**Bos taurus FAM129A, Family with sequence similarity 129 member A [F1N2F1]**

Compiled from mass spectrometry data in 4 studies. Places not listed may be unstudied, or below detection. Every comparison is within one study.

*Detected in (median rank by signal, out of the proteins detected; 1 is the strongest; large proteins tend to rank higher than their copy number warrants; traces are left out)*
MDBK cells [no. 220 of 3100 (1 study)]
MDBK cells (Bos taurus with Caprine alphaherpesvirus 1) [no. 230 of 3100 (1 study)]
testis [no. 370 of 4400 (1 study)]
cumulus cells [no. 580 of 2100 (1 study)]
peripheral blood lymphocytes [no. 1000 of 1900 (1 study)]